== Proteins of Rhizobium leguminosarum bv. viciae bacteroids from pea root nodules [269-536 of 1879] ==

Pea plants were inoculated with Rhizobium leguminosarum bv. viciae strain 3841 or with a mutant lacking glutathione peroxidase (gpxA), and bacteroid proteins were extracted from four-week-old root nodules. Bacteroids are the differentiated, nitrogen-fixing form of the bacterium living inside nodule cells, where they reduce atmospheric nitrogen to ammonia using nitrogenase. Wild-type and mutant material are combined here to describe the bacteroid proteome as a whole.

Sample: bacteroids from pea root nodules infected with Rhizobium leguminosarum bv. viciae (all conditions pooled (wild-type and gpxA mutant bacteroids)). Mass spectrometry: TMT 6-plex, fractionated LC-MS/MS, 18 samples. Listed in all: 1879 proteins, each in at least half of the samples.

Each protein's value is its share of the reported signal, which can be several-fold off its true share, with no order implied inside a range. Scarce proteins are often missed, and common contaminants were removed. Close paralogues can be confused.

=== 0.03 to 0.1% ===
gene	name
accA	Acetyl-coenzyme A carboxylase carboxyl transferase subunit alpha
accD	Acetyl-coenzyme A carboxylase carboxyl transferase subunit beta
acs	Acetyl-coenzyme A synthetase
adk1	Adenylate kinase
aldA	Alanine dehydrogenase
aldH	Putative aldehyde dehydrogenase
argF	Ornithine carbamoyltransferase
argH	Argininosuccinate lyase
aroC	Chorismate synthase
arsA	Arsenical pump-driving ATPase
asd	Aspartate-semialdehyde dehydrogenase
atcC	Putative N-carbamyl-L-cysteine amidohydrolase
atpF1	ATP synthase subunit b 1
atpF2	ATP synthase subunit b 2
bfr	Bacterioferritin
carA	Carbamoyl-phosphate synthase small chain
clpX	ATP-dependent Clp protease ATP-binding subunit ClpX
cobS	Putative aerobic cobaltochelatase
cpdB	Putative 2,3-cyclic-nucleotide 2-phosphodiesterase
cpo1	Putative non-heme chloroperoxidase
cspA3	Putative cold shock protein CspA
cspAp12	Putative cold shock protein
cysB	Putative cysteine synthase
cysD	Sulfate adenylyltransferase subunit 2
dapD	2,3,4,5-tetrahydropyridine-2,6-dicarboxylate N-succinyltransferase
dctP	Putative C4-dicarboxylate-binding periplasmic protein
dkgA	Putative 2,5-diketo-D-gluconic acid reductase A
dnaX	DNA polymerase III subunit gamma/tau
dxs	1-deoxy-D-xylulose-5-phosphate synthase
eda	Putative 2-dehydro-3-deoxyphosphogluconate aldolase
etfB2	Putative electron transfer flavoprotein beta-subunit
exoB	Putative UDP-glucose 4-epimerase
fabA	3-hydroxydecanoyl-[acyl-carrier-protein] dehydratase
fabB	3-oxoacyl-[acyl-carrier-protein] synthase I
fabF1	Putative 3-oxoacyl-[acyl-carrier-protein] synthase
fabF2	Putative 3-oxoacyl-[acyl-carrier-protein] synthase
fabG	Putative 3-oxoacyl-[acyl-carrier-protein] reductase
fhuA2	Outer membrane siderophore receptor
fixB	FixB electron transfer protein
fixG1	Transmembrane nitrogen fixation cation transport protein FixG
frr	Ribosome-recycling factor
fssA	Putative nifU iron-sulphur cluster scaffold protein
ftsZ	Cell division protein FtsZ
glgC	Glucose-1-phosphate adenylyltransferase
glmS	Glutamine--fructose-6-phosphate aminotransferase [isomerizing]
glmU	Bifunctional protein GlmU
glnG	DNA-binding transcriptional regulator NtrC
glpK	Glycerol kinase
gltB	Glutamate synthase
gltX	Glutamate--tRNA ligase
glyQ	Glycine--tRNA ligase alpha subunit
gmd	GDP-mannose 4,6-dehydratase
groSp12	10 kDa chaperonin
gshB	Glutathione synthetase
gtsA	Putative spermidine/putrescine-binding periplasmic protein ABC transporter component
gyaR1	Putative glyoxylate reductase
hflC	Protein HflC
hflK	Protein HflK
hisI	Phosphoribosyl-AMP cyclohydrolase
hutU	Urocanate hydratase
idhA	Putative inositol 2-dehydrogenase
ilvD2	Putative dihydroxy-acid dehydratase
ilvE	Putative branched-chain-amino-acid aminotransferase
ilvE1	Branched-chain-amino-acid aminotransferase
ilvI	Acetolactate synthase
infA	Translation initiation factor IF-1
intA	Solute binding protein of inositol ABC transporter
ispB	Putative octaprenyl-diphosphate synthase
ispG	4-hydroxy-3-methylbut-2-en-1-yl diphosphate synthase (flavodoxin)
kbl	2-amino-3-ketobutyrate coenzyme A ligase
lacZ	Putative beta-galactosidase
lepA	Elongation factor 4
leuC	3-isopropylmalate dehydratase large subunit
leuD	3-isopropylmalate dehydratase small subunit
lipA	Lipoyl synthase
lptD	LPS-assembly protein LptD
lysS	Lysine--tRNA ligase
metX	Probable acyltransferase
metZ	O-succinylhomoserine sulfhydrylase
moaA	GTP 3,8-cyclase
mosA	4-hydroxy-tetrahydrodipicolinate synthase
msrA	Peptide methionine sulfoxide reductase MsrA
murE	UDP-N-acetylmuramoyl-L-alanyl-D-glutamate--2,6-diaminopimelate ligase
nadE2	NH(3)-dependent NAD(+) synthetase
ndk	Nucleoside diphosphate kinase
nifA	NifA transcriptional regulator
nodT2	Putative exported nodulation like protein
ntrX	Putative two component response regulator nitrogen assimilation regulatory protein
nuoC	NADH-quinone oxidoreductase subunit C
nuoD	NADH-quinone oxidoreductase subunit D
nuoI	NADH-quinone oxidoreductase subunit I
obg	GTPase Obg
opaB	Putative omega-amino acid--pyruvate aminotransferase
pabC	Endolytic murein transglycosylase
pdxJ	Pyridoxine 5-phosphate synthase
pepA	Probable cytosol aminopeptidase
petC	Putative cytochrome c1
pfp	Pyrophosphate--fructose 6-phosphate 1-phosphotransferase
phaB	Putative acetoacetyl-CoA reductase
pheS	Phenylalanine--tRNA ligase alpha subunit
pntAA	Putative NAD(P) transhydrogenase subunit alpha part 1
ppa	Inorganic pyrophosphatase
prC	Putative exported tail-specific protease
prfC	Peptide chain release factor 3
pRL100099	Uncharacterized protein
pRL100193	Virulence factor Evf domain-containing protein
pRL100260	Putative alfa-L-rhamnosidase
pRL100360	Putative substrate-binding component of ABC transporter
pRL110050	Glycosyl transferase family 28 C-terminal domain-containing protein
pRL110056	Putative O-antigen related protein
pRL110211	Putative substrate-binding component of ABC transporter
pRL110236	Putative dehydrogenase
pRL110488	Putative substrate-binding protein of ABC transporter
pRL110624	Xylose isomerase-like TIM barrel domain-containing protein
pRL120006	Putative substrate-binding component of ABC transporter
pRL120196	Fructose-1,6-bisphosphate aldolase
pRL120351	Putative substrate binding component of ABC transporter
pRL120559	Putative glycosyl hydrolase
pRL120671	Putative substrate-binding component of ABC transporter
pRL120775	Putative substrate-binding component of ABC transporter
pRL120780	Putative substrate-binding component of ABC transporter
pRL90036	Putative attachment-related protein
pRL90039	Aminoglycoside phosphotransferase domain-containing protein
pRL90080	Probable periplasmic binding protein of glycerol tranporter
pRL90100	Putative dihydrodipicolinate synthase
pRL90186	Putative glutathione S-transferase
pRL90203	Putative outer membrane Bmp family protein
pRL90249	Putative substrate-binding component of ABC transporter
pRL90296	Putative GFO/IDH/MocA oxidoreductase protein
pRL90297	Putative GFO/IDH/MocA family oxidoreductase
pRL90299	Putative methylmalonyl-CoA mutase
pRL90303	Lipoprotein
proS	Proline--tRNA ligase
prs	Ribose-phosphate pyrophosphokinase
pssK	Putative polysaccharide polymerisation protein
pssM	Putative exopolysaccharide biosynthesis protein
ptsP	Putative phosphoenolpyruvate phosphotransferase enzyme I Ntr
purC	Phosphoribosylaminoimidazole-succinocarboxamide synthase
purD	Phosphoribosylamine--glycine ligase
purE	N5-carboxyaminoimidazole ribonucleotide mutase
purM	Phosphoribosylformylglycinamidine cyclo-ligase
qatV1	Putative ATP-binding component of ABC transporter
qatX3	Putative substrate-binding component of ABC transporter
qor1	Putative quinone oxidoreductase
recA	Protein RecA
ribA	3,4-dihydroxy-2-butanone 4-phosphate synthase
ribA1	3,4-dihydroxy-2-butanone 4-phosphate synthase
RL0008	Tim44-like domain-containing protein
RL0016	Putative FAA hydrolase family protein
RL0091	Putative ATP-binding component of ABC transporter
RL0098	Putative mannitol dehydrogenase
RL0185	Putative solute-binding component of ABC transporter
RL0320	Imelysin-like domain-containing protein
RL0418	Putative peptidase
RL0420	Putative outer membrane OstA family protein
RL0491	Putative ATP-binding component of ABC transporter
RL0755	Putative glutamine synthetase
RL0822	Putative DegT family aminotransferase
RL0824	Putative oxidoreductase
RL0846	Metallo-beta-lactamase domain-containing protein
RL0855	Glutamate--cysteine ligase
RL0885	Putative hydrolase
RL0902	3-deoxy-D-manno-octulosonic acid transferase
RL0914	SMP-30/Gluconolactonase/LRE-like region domain-containing protein
RL0936	Conserved hypothetical TPR repeat protein
RL0941	Putative peptidase
RL1037	Peroxiredoxin
RL1059	Putative transmembrane sensory box GGDEF/EAL domain protein
RL1083	Putative disulfide bond formation protein D
RL1150	Uncharacterized protein
RL1161	Putative aldolase
RL1322	Cupin type-2 domain-containing protein
RL1457	Putative electron transfer flavoprotein-ubiquinone oxidoreductase
RL1465	DAGKc domain-containing protein
RL1498	Putative flavoprotein
RL1556	Putative aldo-keto reductase
RL1574	Putative GFO/IDH/MocA family oxidoreductase
RL1576	Putative ATP-binding component of ABC transporter
RL1592	Putative molybdopterin-containing oxidoreductase
RL1678	CoA-binding domain-containing protein
RL1694	Putative aldo-keto reductase
RL1698	Glutathione peroxidase
RL1740	Putative acyl CoA-like DNA repair protein
RL1758	Putative dehydratase/oxidoreductase
RL2013	Putative solute-binding component of ABC transporter
RL2033	Protein-L-isoaspartate O-methyltransferase
RL2034	DUF2497 domain-containing protein
RL2039	Putative HesB family protein
RL2096	Aminotransferase
RL2186	Putative AAA family ATPase protein
RL2219	Conserved hypothetical exported protein
RL2280	Putative aldo-keto oxidoreductase
RL2369	Putative NADPH:ferredoxin reductase
RL2389	Conserved hypothetical exported protein
RL2396	DUF72 domain-containing protein
RL2404	Peptidyl-prolyl cis-trans isomerase
RL2448	Putative solute-binding component of ABC transporter
RL2591	Putative AphC-TSA family protein
RL2615	Glutaredoxin
RL2659	Putative solute-binding component of ABC transporter
RL2721	Putative D-ribose-binding protein component of ABC transporter
RL2750	Putative solute-binding component of ABC transporter
RL2772	Putative dehydrogenase/reductase
RL2776	Putative AsnC family transcriptional regulator
RL2810	Putative glyoxalase
RL2825	Putative inosine-uridine preferring nucleoside hydrolase
RL3199	Putative aminotransferase
RL3212	Putative alcohol dehydrogenase
RL3344	Putative dehydrogenase
RL3345	Putative aldehyde dehydrogenase
RL3469	DUF945 domain-containing protein
RL3499	MoxR family ATPase
RL3581	Conserved hypothetical exported protein
RL3587	Putative polysaccharide deacetylase family protein
RL3608	Circularly permuted ATP-grasp type 2 domain-containing protein
RL3614	GguC protein
RL3616	Putative ATP-binding component of ABC transporter protein
RL3686	Putative transporter component protein
RL3705	Putative two-component response regulator transcriptional regulatory protein
RL3723	Putative periplasmic-component of ABC transporter
RL3725	Putative RND family transmembrane transporter
RL3840	Putative substrate-binding protein component of ABC transporter
RL3983	Probable transcriptional regulatory protein RL3983
RL4018	Putative ATP-binding component of ABC transporter
RL4077	Band 7 domain-containing protein
RL4149	Anaphase-promoting complex subunit 4-like WD40 domain-containing protein
RL4170	Putative GFO/IDH/MocA family oxidoreductase
RL4171	Putative endonuclease
RL4172	Putative solute-binding component of ABC transporter
RL4252	Putative solute-binding component of ABC transporter
RL4402	Thiamine pyrimidine synthase
RL4430	Putative 3-oxoacyl-[acyl-carrier-protein] reductase
RL4498	Putative transmembrane protein
RL4521	Conserved hypothetical exported protein
RL4553	Putative solute-binding component of ABC transporter
RL4570	Putative ATP-dependent protease
RL4571	Putative thioredoxin
RL4615	Putative CarD family transcriptional regulator
RL4618	Helicase
RL4637	Putative FMN reductase
RL4656	DUF1993 domain-containing protein
RL4728	DUF1013 domain-containing protein
RL4731	Pyridoxal phosphate homeostasis protein
rplK	Large ribosomal subunit protein uL11
rplL	Large ribosomal subunit protein bL12
rplP	Large ribosomal subunit protein uL16
rplY	50S ribosomal protein L25
rpoH	RNA polymerase sigma factor RpoH
rpoN	RNA polymerase sigma-54 factor
rpsG	Small ribosomal subunit protein uS7
rpsH	Small ribosomal subunit protein uS8
rpsK	Small ribosomal subunit protein uS11
rpsM	Small ribosomal subunit protein uS13
rpsS	Small ribosomal subunit protein uS19
sdhB	Succinate dehydrogenase iron-sulfur subunit
secD	Multifunctional fusion protein
sipS	Signal peptidase I
sitA	Putative substrate-binding Fur regulated salmonella iron ABC transporter
sorD	Sorbitol dehydrogenase, determined experimentally to be required for growth on sorbitol
ssb	Single-stranded DNA-binding protein
sufS2	Putative cysteine desulfurase
thiE2	Putative thiamine-phosphate pyrophosphorylase like protein
thrC	Putative threonine synthase
tme	NADP-dependent malate dehydrogenase (Decarboxylating)
tolB	Tol-Pal system protein TolB
topA	DNA topoisomerase 1
yajC	Sec translocon accessory complex subunit YajC
zwf2	Glucose-6-phosphate 1-dehydrogenase